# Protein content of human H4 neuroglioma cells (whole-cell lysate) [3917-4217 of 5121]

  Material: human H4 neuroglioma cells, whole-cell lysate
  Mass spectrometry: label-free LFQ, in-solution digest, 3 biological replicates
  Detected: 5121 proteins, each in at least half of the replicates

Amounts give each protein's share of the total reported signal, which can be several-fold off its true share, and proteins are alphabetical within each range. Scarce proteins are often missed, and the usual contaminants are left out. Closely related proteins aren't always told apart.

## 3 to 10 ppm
  ABCA1
  ABI2
  ABT1
  ACAD10
  ADAM17
  ADCY7
  AFDN
  AGPAT1
  AIFM2
  ALG11
  AMFR
  AMIGO2
  ANO10
  AP5Z1
  ARFRP1
  ARL15
  ARL6IP4
  ARMC8
  ARMT1
  ARPP19
  ASDURF
  ATF7IP
  ATG4B
  ATPAF2
  AVL9
  BACC1
  BAK1
  BCAM
  BCAR3
  BORCS7
  BPHL
  BRD1
  BRD8
  BUB1B
  C11orf54
  C2CD2
  CBL
  CCDC80
  CCNK
  CDC23
  CDC40
  CDK12
  CDS2
  CEP131
  CEP250
  CEP41
  CETN2
  CFAP298
  CFAP36
  CGGBP1
  CHCHD1
  CHD8
  CIAO2A
  CKAP2
  CLEC2B
  CLEC3B
  COQ8B
  COQ9
  COX11
  CRTC2
  CSRP2
  CWC22
  CWF19L1
  DAPK3
  DCAF8
  DCUN1D1
  DDI2
  DDX51
  DDX52
  DHRS7B
  DHX32
  DMAP1
  DNAJC16
  DNAJC5
  DOCK5
  DTNA
  ECD
  EFNB2
  EIF4G3
  EIPR1
  EPS8
  ERGIC3
  ETNK1
  ETV6
  EXOSC8
  FARS2
  FASTKD5
  FAT4
  FBXO3
  FBXO30
  FKRP
  FLRT3
  FLVCR1
  FNTB
  FOCAD
  FRMD6
  GALNT14
  GATB
  GBP1
  GCA
  GCC1
  GCSH
  GEMIN2
  GFER
  GGPS1
  GGT2P/GGT3P/GGT1/…
  GINS3
  GINS4
  GLE1
  GLMN
  GLT8D1
  GOLGA1
  GPATCH8
  GPD1L
  HACL1
  HAUS7
  HBS1L
  HLCS
  HSD17B11
  ID1
  IFRD1
  IFRD2
  INTS4
  INTS9
  IQGAP3
  IQSEC2
  ITGB8
  JUN
  KCNMA1
  KIF1A
  KLHDC4
  KMT2A
  LARS2
  LIMK1
  LRCH4
  LRP8
  LRRFIP2
  MAFF
  MAN1A2
  MAP4K5
  MARK2
  MB21D2
  MCAT
  MED12
  MED20
  MET
  MFAP1
  MFN1
  MIEN1
  MIOS
  MMTAG2
  MRPL52
  MRPS14
  MTERF3
  MTFR1L
  MYO19
  NAA20
  NACC1
  NAT1
  NBEA
  NBN
  NCAM1
  NCK1
  NDUFAF1
  NES
  NFU1
  NKAP
  NOM1
  NUCKS1
  ORC3
  OSBPL5
  PAAF1
  PAK1IP1
  PARD3
  PCDHB2/PCDHB16/PCDHB8
  PDCL3
  PDPK2P/PDPK1
  PDZD11
  PEX11B
  PHC2
  PHKA1
  PIK3C3
  PKN1
  PLP2
  POLG2
  POLR3D
  POLR3F
  PPP2R5C
  PPP4R2
  PPP6R2
  PRKAR1B
  PRORP
  PTP4A1
  QRICH1
  QSOX1
  RAB2B
  RAB43
  RAB4A
  RABAC1
  RABGEF1
  RAI1
  RAP1A
  RAPGEF6
  RBFOX2/RBFOX1
  RBM15B
  RBSN
  RGPD3
  RIOX1
  RIPK1
  RNASEH2A
  RNF121
  RNF2
  RNF25
  RPF1
  RPS6KA1
  RPS6KA4
  RSRC1
  RXRB
  S100A4
  SAP130
  SEC14L1
  SELENOO
  SEPTIN5
  SETD3
  SEZ6L2
  SFSWAP
  SFXN4
  SHKBP1
  SLC14A1
  SLC20A1
  SLC25A15
  SLC30A5
  SLC33A1
  SLC5A3
  SMAD3
  SMARCA2
  SMG1
  SMG5
  SMURF2
  SNF8
  SP110
  SPEN
  SPRYD4
  SRFBP1
  SRR
  SSH3
  STAMBPL1
  STK10
  STK38
  STUB1
  STX10
  SV2A
  SYF2
  SYNE3
  SYNGR2
  SZRD1
  TAF6
  TAF9/TAF9B
  TBC1D1
  TBC1D13
  TCAF1
  TEX264
  THADA
  TIMM10B
  TLE3
  TMEM201
  TMEM256
  TMEM259
  TMEM59
  TMEM9B
  TNIP1
  TNRC6B
  TPST1
  TRIM27
  TRIM33
  TTN
  TYW3
  UBE2A
  UBE2Q1
  UBR2
  UNG
  USP13
  USP16
  UXT
  VMA22
  VPS37B
  VPS51
  WDR44
  YEATS2
  YIPF3
  YPEL5
  YY1
  ZBTB7A
  ZCCHC3
  ZDHHC5
  ZNF280C
  ZNF384
  ZNF428
  ZNF579
  ZNF592
  ZYG11B